**Mus musculus Zscan26 (Zinc finger and SCAN domain-containing protein 26) [Q5RJ54]**

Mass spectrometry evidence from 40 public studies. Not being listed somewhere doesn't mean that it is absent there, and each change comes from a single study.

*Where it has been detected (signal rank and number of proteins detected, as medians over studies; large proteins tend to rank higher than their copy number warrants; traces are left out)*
• muscle stem cells	rank 2800 of 5900 (2 studies, 1900 to 3700)
• retina	rank 3000 of 6700 (4 studies, 790 to 4500)
• hepatoma cells	rank 3500 of 8600 (1 study)
• somites	rank 3600 of 7800 (1 study)
• anterior presomitic mesoderm	rank 3600 of 7800 (1 study)
• immortalized bone marrow-derived macrophages	rank 3000 of 4900 (1 study)
• brain	rank 4600 of 9900 (1 study)
• embryonic stem cells	rank 3900 of 6700 (2 studies, 3800 to 4000)
• microglia	rank 4200 of 7000 (3 studies, 3100 to 4900)
• ML-1 cells	rank 4300 of 7000 (1 study)
• astrocytes	rank 4100 of 6200 (1 study)
• MH22a cells	rank 4300 of 6300 (1 study)
• neural progenitor cells	rank 4400 of 6300 (1 study)
• posterior presomitic mesoderm	rank 4800 of 7400 (1 study)
• cerebellum	rank 4600 of 6800 (2 studies, 4300 to 4900)
• liver	rank 4900 of 7600 (4 studies, 3000 to 6400)
• kidney glomerulus	rank 5300 of 8800 (1 study)
• Th2 cells	rank 4800 of 7100 (1 study)
• bone marrow-derived macrophages	rank 5000 of 7800 (1 study)
• spinal cord macrophages	rank 5300 of 8400 (1 study)
• glomeruli	rank 6000 of 9700 (1 study)
• IMG microglial cells	rank 5600 of 8100 (1 study)
• cerebral cortex	rank 5900 of 8600 (1 study)
• subcutaneous adipose tissue	rank 5900 of 8700 (1 study)
• kidney	rank 6800 of 11000 (1 study)

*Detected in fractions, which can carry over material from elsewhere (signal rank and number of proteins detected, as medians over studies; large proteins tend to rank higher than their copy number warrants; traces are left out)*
• embryonic stem cells, chromatin	rank 2000 of 7900 (1 study)

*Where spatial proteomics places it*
• nucleus, non-chromatin	E14TG2a cells

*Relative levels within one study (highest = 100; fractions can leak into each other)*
• microglia 100, cultured microglia 7, BV-2 cells 2
• fractions of neural stem cells: nucleus 100, whole 45, cytosol 37

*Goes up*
• 6-AN/Cys@ZIF-8 (24 h) vs untreated — mouse Hepa1-6 hepatoma cells — 1.6× (n=4)

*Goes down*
• epiblast-like cells (48 h differentiation) vs naive embryonic stem cells, both wild type — epiblast-like cells differentiated for 48 h from mouse J1 embryonic stem cells vs naive mouse J1 embryonic stem cells cultured in 2i/LIF — 1.8× (n=3)
• IgE, IL-4 and IL-33 vs untreated — cultured primary mouse mast cells — 2.1× (n=4)
• 14-week-old vs 4-week-old females — paw skin (dermis and epidermis) of C57BL/6J mice — 2× (n=4)
• 24 h 2D culture of primary hepatocytes vs whole liver — primary hepatocytes isolated from liver of adult male C57BL/6NTac mice and 2D-cultured vs liver of adult male C57BL/6NTac mice — 3× (n=8)

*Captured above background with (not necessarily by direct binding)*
• anti-PER2 immunoprecipitation vs IgG control, wild-type extract — immunoprecipitates from liver nuclear extracts of mice — quantified only in PER2 IP wild-type (n=2)
• anti-PER2 immunoprecipitation from wild-type vs Per1/2 knockout extract — immunoprecipitates from liver nuclear extracts of mice — 2.7× (n=2)
• double-stranded ISD vs single-stranded ISD DNA — nucleic acid affinity pull-downs from lysates of mouse RAW 264.7 macrophages — 19× (n=4)

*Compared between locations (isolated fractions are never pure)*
• kidney vs liver, ZT4 — Mus musculus nuclear extract — 1.6× lower (n=3)
• nucleus vs whole cell input — mouse neural stem cells — 2.2× higher (n=4)
• nucleus vs cytosol — mouse neural stem cells — 2.7× higher (n=4)